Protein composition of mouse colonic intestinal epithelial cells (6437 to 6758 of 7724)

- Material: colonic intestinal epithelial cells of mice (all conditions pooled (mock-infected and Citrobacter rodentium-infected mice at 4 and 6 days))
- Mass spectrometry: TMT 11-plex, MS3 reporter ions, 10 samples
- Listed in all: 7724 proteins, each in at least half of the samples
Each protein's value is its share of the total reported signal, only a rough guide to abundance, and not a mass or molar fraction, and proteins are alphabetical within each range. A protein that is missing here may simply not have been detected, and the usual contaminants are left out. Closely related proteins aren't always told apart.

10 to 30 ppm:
- Abca7 ATP-binding cassette sub-family A member 7
- Abhd17a Alpha/beta hydrolase domain-containing protein 17A
- Abhd5 1-acylglycerol-3-phosphate O-acyltransferase ABHD5
- Abracl Costars family protein ABRACL
- Abraxas1 BRCA1-A complex subunit Abraxas 1
- Agap1 Arf-GAP with GTPase, ANK repeat and PH domain-containing protein 1
- Aggf1 Angiogenic factor with G patch and FHA domains 1
- Aldh1a2 Retinal dehydrogenase 2
- Alg14 UDP-N-acetylglucosamine transferase subunit ALG14
- Alox5ap Arachidonate 5-lipoxygenase-activating protein
- Ankrd27 Ankyrin repeat domain-containing protein 27
- Ap4b1 AP-4 complex subunit beta-1
- Aplf Aprataxin and PNK-like factor
- Apoc1 Apolipoprotein C-I
- Apom Apolipoprotein M
- Appbp2 Amyloid protein-binding protein 2
- Aptx Aprataxin
- Arhgap11a Rho GTPase-activating protein 11A
- Arhgef25 Rho guanine nucleotide exchange factor 25
- Arrdc1 Arrestin domain-containing protein 1
- Arsk Arylsulfatase K
- Atf7 Cyclic AMP-dependent transcription factor ATF-7
- Atg4a Cysteine protease ATG4A
- Atp5mf ATP synthase F(0) complex subunit f, mitochondrial
- Atpsckmt ATP synthase subunit C lysine N-methyltransferase
- Axl Tyrosine-protein kinase receptor UFO
- B4galt5 Beta-1,4-galactosyltransferase 5
- B4gat1 Beta-1,4-glucuronyltransferase 1
- Baiap2l2 BAR/IMD domain-containing adapter protein 2-like 2
- Basp1 Brain acid soluble protein 1
- Bcl3 B-cell lymphoma 3 protein homolog
- Bcl7c B-cell CLL/lymphoma 7 protein family member C
- Bfar Bifunctional apoptosis regulator
- Bicd1 Protein bicaudal D homolog 1
- Bin2 Bridging integrator 2
- Bin3 Bridging integrator 3
- Bloc1s4 Biogenesis of lysosome-related organelles complex 1 subunit 4
- Bloc1s6 Biogenesis of lysosome-related organelles complex 1 subunit 6
- Bod1 Biorientation of chromosomes in cell division protein 1
- Bola2 BolA-like protein 2
- Bola3 BolA-like protein 3
- Cap2 Adenylyl cyclase-associated protein 2
- Cbfa2t2 Protein CBFA2T2
- Cblb E3 ubiquitin-protein ligase CBL-B
- Ccdc127 Coiled-coil domain-containing protein 127
- Cda Cytidine deaminase
- Cdc42ep1 Cdc42 effector protein 1
- Cdk18 Cyclin-dependent kinase 18
- Cdk19 Cyclin-dependent kinase 19
- Cela3b Chymotrypsin-like elastase family member 3B
- Cep128 Centrosomal protein of 128 kDa
- Cep170 Centrosomal protein of 170 kDa
- Cfap20 Cilia- and flagella-associated protein 20
- Chka Choline kinase alpha
- Chpt1 Cholinephosphotransferase 1
- Ciao2a Cytosolic iron-sulfur assembly component 2A
- Ckm Creatine kinase M-type
- Clasrp CLK4-associating serine/arginine rich protein
- Cldn2 Claudin-2
- Cmtr2 Cap-specific mRNA (nucleoside-2'-O-)-methyltransferase 2
- Cnnm2 Metal transporter CNNM2
- Cnot6 CCR4-NOT transcription complex subunit 6
- Cox20 Cytochrome c oxidase assembly protein COX20, mitochondrial
- Cpm Carboxypeptidase M
- Creb3l1 Cyclic AMP-responsive element-binding protein 3-like protein 1
- Crocc Rootletin
- Csnk1d Casein kinase I isoform delta
- Cst3 Cystatin-C
- Cstf2t Cleavage stimulation factor subunit 2 tau variant
- Ctdsp1 Carboxy-terminal domain RNA polymerase II polypeptide A small phosphatase 1
- Cyp27a1 Sterol 26-hydroxylase, mitochondrial
- Cyp4f3 Cytochrome P450 4F3
- Dalrd3 DALR anticodon-binding domain-containing protein 3
- Dnph1 5-hydroxymethyl-dUMP N-hydrolase
- Dpagt1 UDP-N-acetylglucosamine--dolichyl-phosphate N-acetylglucosaminephosphotransferase
- Dpm3 Dolichol-phosphate mannosyltransferase subunit 3
- Dpy19l1 Protein C-mannosyl-transferase DPY19L1
- DSCC1 Sister chromatid cohesion protein DCC1
- Dsn1 Kinetochore-associated protein DSN1 homolog
- Eci3 Enoyl-CoA delta isomerase 3, peroxisomal
- Ehbp1 EH domain-binding protein 1
- Eif2ak4 eIF-2-alpha kinase GCN2
- Elp6 Elongator complex protein 6
- Entpd7 Ectonucleoside triphosphate diphosphohydrolase 7
- Entpd8 Ectonucleoside triphosphate diphosphohydrolase 8
- Epb42 Protein 4.2
- Epc1 Enhancer of polycomb homolog 1
- Epc2 Enhancer of polycomb homolog 2
- Etfrf1 Electron transfer flavoprotein regulatory factor 1
- Eya3 Protein phosphatase EYA3
- Fabp6 Gastrotropin
- Fam185a Protein FAM185A
- Fam193a Protein FAM193A
- Fbxo30 F-box only protein 30
- Fdx2 Ferredoxin-2, mitochondrial
- Fes Tyrosine-protein kinase Fes/Fps
- Fosl2 Fos-related antigen 2
- Foxa2 Hepatocyte nuclear factor 3-beta
- Foxo3 Forkhead box protein O3
- Fzd5 Frizzled-5
- G6pc3 Glucose-6-phosphatase 3
- Gatc Glutamyl-tRNA(Gln) amidotransferase subunit C, mitochondrial
- Gde1 Glycerophosphodiester phosphodiesterase 1
- Gid4 Glucose-induced degradation protein 4 homolog
- Gigyf1 GRB10-interacting GYF protein 1
- Ginm1 Glycoprotein integral membrane protein 1
- Gins4 DNA replication complex GINS protein SLD5
- Gm2a Ganglioside GM2 activator
- Gnai1 Guanine nucleotide-binding protein G(i) subunit alpha-1
- Gng2 Guanine nucleotide-binding protein G(I)/G(S)/G(O) subunit gamma-2
- Gon4l GON-4-like protein
- Gpm6a Neuronal membrane glycoprotein M6-a
- Gpsm2 G-protein-signaling modulator 2
- Gpx3 Glutathione peroxidase 3
- Gramd1c Protein Aster-C
- Gspt2 Eukaryotic peptide chain release factor GTP-binding subunit ERF3B
- Gtf3c6 General transcription factor 3C polypeptide 6
- Habp2 Factor VII-activating protease
- Hddc3 Guanosine-3',5'-bis(diphosphate) 3'-pyrophosphohydrolase MESH1
- Hebp2 Heme-binding protein 2
- Herpud1 Homocysteine-responsive endoplasmic reticulum-resident ubiquitin-like domain member 1 protein
- Hnmt Histamine N-methyltransferase
- Hrg Histidine-rich glycoprotein
- Hspb6 Heat shock protein beta-6
- Htra1 Serine protease HTRA1
- Ift20 Intraflagellar transport protein 20 homolog
- Igfbp7 Insulin-like growth factor-binding protein 7
- Immp2l Mitochondrial inner membrane protease subunit 2
- Ino80b INO80 complex subunit B
- Ip6k1 Inositol hexakisphosphate kinase 1
- Jmjd8 JmjC domain-containing protein 8
- Kat2b Histone acetyltransferase KAT2B
- Kif5c Kinesin heavy chain isoform 5C
- Kifc3 Kinesin-like protein KIFC3
- Kit Mast/stem cell growth factor receptor Kit
- Klc3 Kinesin light chain 3
- Kmt5b Histone-lysine N-methyltransferase KMT5B
- Krit1 Krev interaction trapped protein 1
- Lbh Protein LBH
- Leprot Leptin receptor gene-related protein
- Lgals12 Galectin-12
- Lhfpl2 LHFPL tetraspan subfamily member 2 protein
- Limd2 LIM domain-containing protein 2
- Lipe Hormone-sensitive lipase
- Loxl2 Lysyl oxidase homolog 2
- Lpcat4 Lysophospholipid acyltransferase LPCAT4
- Lrp4 Low-density lipoprotein receptor-related protein 4
- Lrrc14 Leucine-rich repeat-containing protein 14
- Lrrc20 Leucine-rich repeat-containing protein 20
- Ly6d Lymphocyte antigen 6D
- Lysmd3 LysM and putative peptidoglycan-binding domain-containing protein 3
- Mafk Transcription factor MafK
- Maged1 Melanoma-associated antigen D1
- Map1lc3a Microtubule-associated protein 1 light chain 3 alpha
- Map2 Microtubule-associated protein 2
- Marveld3 MARVEL domain-containing protein 3
- Mboat2 Membrane-bound glycerophospholipid O-acyltransferase 2
- Mbtd1 MBT domain-containing protein 1
- Mcam Cell surface glycoprotein MUC18
- Mcrip1 Mapk-regulated corepressor-interacting protein 1
- Mfsd5 Molybdate-anion transporter
- Mmp14 Matrix metalloproteinase-14
- Mmp3 Stromelysin-1
- Mmp7 Matrilysin
- Mob3b MOB kinase activator 3B
- Mpv17l2 Mpv17-like protein 2
- Mrm1 rRNA methyltransferase 1, mitochondrial
- Mrpl34 Large ribosomal subunit protein bL34m
- Msrb2 Methionine-R-sulfoxide reductase B2, mitochondrial
- Mtcl1 Microtubule cross-linking factor 1
- Mterf2 Transcription termination factor 2, mitochondrial
- Mtmr7 Phosphatidylinositol-3-phosphate phosphatase MTMR7
- Myl9 Myosin regulatory light polypeptide 9
- Naa40 N-alpha-acetyltransferase 40
- Nabp2 SOSS complex subunit B1
- Nat8f3 N-acetyltransferase family 8 member 3
- Nat9 Alpha/beta-tubulin-N-acetyltransferase 9
- Nav1 Neuron navigator 1
- Nckipsd NCK-interacting protein with SH3 domain
- Nde1 Nuclear distribution protein nudE homolog 1
- Ndfip2 NEDD4 family-interacting protein 2
- Neil1 Endonuclease 8-like 1
- Net1 Neuroepithelial cell-transforming gene 1 protein
- Neurl4 Neuralized-like protein 4
- Nfib Nuclear factor 1 B-type
- Nherf2 Na(+)/H(+) exchange regulatory cofactor NHE-RF2
- Nipal3 NIPA-like protein 3
- Nol7 U3 small nucleolar RNA-associated protein NOL7
- Nrm Nurim
- Nudt6 Nucleoside diphosphate-linked moiety X motif 6
- Odf2 Outer dense fiber protein 2
- Ogfod3 2-oxoglutarate and iron-dependent oxygenase domain-containing protein 3
- Otud6b Deubiquitinase OTUD6B
- Paat ATPase PAAT
- Pacs2 Phosphofurin acidic cluster sorting protein 2
- Paqr4 Progestin and adipoQ receptor family member 4
- Pask PAS domain-containing serine/threonine-protein kinase
- Pdrg1 p53 and DNA damage-regulated protein 1
- Pdzk1ip1 PDZK1-interacting protein 1
- Per1 Period circadian protein homolog 1
- Pex7 Peroxisomal targeting signal 2 receptor
- Phc2 Polyhomeotic-like protein 2
- Phc3 Polyhomeotic-like protein 3
- Phldb2 Pleckstrin homology-like domain family B member 2
- Piga Phosphatidylinositol N-acetylglucosaminyltransferase subunit A
- Pigx GPI alpha-1,4-mannosyltransferase I, stabilizing subunit
- Pih1d1 PIH1 domain-containing protein 1
- Pip5k1b Phosphatidylinositol 4-phosphate 5-kinase type-1 beta
- Pipox Peroxisomal sarcosine oxidase
- Pla2g15 Lysosomal phospholipase A and acyltransferase
- Plce1 1-phosphatidylinositol 4,5-bisphosphate phosphodiesterase epsilon-1
- Plcg1 1-phosphatidylinositol 4,5-bisphosphate phosphodiesterase gamma-1
- Pllp Plasmolipin
- Polr2f DNA-directed RNA polymerases I, II, and III subunit RPABC2
- Polr3d DNA-directed RNA polymerase III subunit RPC4
- Pomgnt1 Protein O-linked-mannose beta-1,2-N-acetylglucosaminyltransferase 1
- Ppp2r2d Serine/threonine-protein phosphatase 2A 55 kDa regulatory subunit B delta isoform
- Ppp2r5b Serine/threonine-protein phosphatase 2A 56 kDa regulatory subunit beta isoform
- Ppp6r2 Serine/threonine-protein phosphatase 6 regulatory subunit 2
- Prkce Protein kinase C epsilon type
- Proser1 Proline and serine-rich protein 1
- Prxl2b Prostamide/prostaglandin F synthase
- Psmg4 Proteasome assembly chaperone 4
- Q8C3W1 Uncharacterized protein C1orf198 homolog
- Q91WD4 UPF0415 protein C7orf25 homolog
- Q922M7 Ashwin
- Q9CRC3 UPF0235 protein C15orf40 homolog
- Qpctl Glutaminyl-peptide cyclotransferase-like protein
- R3hcc1 R3H and coiled-coil domain-containing protein 1
- Rab12 Ras-related protein Rab-12
- Rabggtb Geranylgeranyl transferase type-2 subunit beta
- Rad17 Cell cycle checkpoint protein RAD17
- Rad51 DNA repair protein RAD51 homolog 1
- Ramac RNA guanine-N7 methyltransferase activating subunit
- Rfng Beta-1,3-N-acetylglucosaminyltransferase radical fringe
- Rit1 GTP-binding protein Rit1
- Rnase4 Ribonuclease 4
- Rnf220 E3 ubiquitin-protein ligase Rnf220
- Ror1 Inactive tyrosine-protein kinase transmembrane receptor ROR1
- Rps6kb2 Ribosomal protein S6 kinase beta-2
- Rwdd4 RWD domain-containing protein 4
- Sdc2 Syndecan-2
- Sec22a Vesicle-trafficking protein SEC22a
- Sema3b Semaphorin-3B
- Sema3c Semaphorin-3C
- Serf2 Small EDRK-rich factor 2
- Serpina3n Serine protease inhibitor A3N
- Setd7 Histone-lysine N-methyltransferase SETD7
- Sfrp1 Secreted frizzled-related protein 1
- Sgf29 SAGA-associated factor 29
- Sgms1 Phosphatidylcholine:ceramide cholinephosphotransferase 1
- Shkbp1 SH3KBP1-binding protein 1
- Shq1 Protein SHQ1 homolog
- Sirt4 NAD-dependent protein lipoamidase sirtuin-4, mitochondrial
- Sirt6 NAD-dependent protein deacylase sirtuin-6
- Slc10a2 Ileal sodium/bile acid cotransporter
- Slc28a3 Solute carrier family 28 member 3
- Slc35b3 Adenosine 3'-phospho 5'-phosphosulfate transporter 2
- Slc37a2 Glucose-6-phosphate exchanger SLC37A2
- Slc38a7 Sodium-coupled neutral amino acid transporter 7
- Slc39a10 Zinc transporter ZIP10
- Slc51b Organic solute transporter subunit beta
- Slc52a2 Solute carrier family 52, riboflavin transporter, member 2
- Slc6a6 Sodium- and chloride-dependent taurine transporter
- Snca Alpha-synuclein
- Snupn Snurportin-1
- Snx11 Sorting nexin-11
- Snx16 Sorting nexin-16
- Snx25 Sorting nexin-25
- Snx30 Sorting nexin-30
- Sp3 Transcription factor Sp3
- Spdl1 Protein Spindly
- Spn Leukosialin
- Sppl2b Signal peptide peptidase-like 2B
- Srpk2 SRSF protein kinase 2
- Stard3 StAR-related lipid transfer protein 3
- Stfa1 Stefin-1
- Sycn Syncollin
- Taf9 Transcription initiation factor TFIID subunit 9
- Tagln3 Transgelin-3
- Tank TRAF family member-associated NF-kappa-B activator
- Tdp1 Tyrosyl-DNA phosphodiesterase 1
- Tet3 Methylcytosine dioxygenase TET3
- Tgfbr1 TGF-beta receptor type-1
- Timp2 Metalloproteinase inhibitor 2
- Tlcd4 TLC domain-containing protein 4
- Tm7sf3 Transmembrane 7 superfamily member 3
- Tmem128 Transmembrane protein 128
- Tmem186 Transmembrane protein 186
- Tmem19 Transmembrane protein 19
- Tmem201 Transmembrane protein 201
- Tmem41b Transmembrane protein 41B
- Tmem51 Transmembrane protein 51
- Tmtc4 Protein O-mannosyl-transferase TMTC4
- Tmub2 Transmembrane and ubiquitin-like domain-containing protein 2
- Tor2a Torsin-2A
- Tpcn1 Two pore calcium channel protein 1
- Trim47 E3 ubiquitin-protein ligase TRIM47
- Trim62 E3 ubiquitin-protein ligase TRIM62
- Ttn Titin
- Tubb2a Tubulin beta-2A chain
- Txndc9 Thioredoxin domain-containing protein 9
- Urgcp Up-regulator of cell proliferation
- Usf1 Upstream stimulatory factor 1
- Usp1 Ubiquitin carboxyl-terminal hydrolase 1
- Vcan Versican core protein
- Vkorc1l1 Vitamin K epoxide reductase complex subunit 1-like protein 1
- Vwa1 von Willebrand factor A domain-containing protein 1
- Wdr73 Integrator complex assembly factor WDR73
- Wdsub1 WD repeat, SAM and U-box domain-containing protein 1
- Wipi1 WD repeat domain phosphoinositide-interacting protein 1
- Wwc1 Protein KIBRA
- Xylt1 Xylosyltransferase 1
- Ypel5 Protein yippee-like 5
- Zcchc7 Zinc finger CCHC domain-containing protein 7
- Zfyve19 Abscission/NoCut checkpoint regulator
- Zfyve21 Zinc finger FYVE domain-containing protein 21
- Zmym5 Zinc finger MYM-type protein 5
- Znf276 Zinc finger protein 276
- Znf354c Zinc finger protein 354C
- Znf593 Zinc finger protein 593
- Zwint Outer kinetochore KNL1 complex subunit ZWINT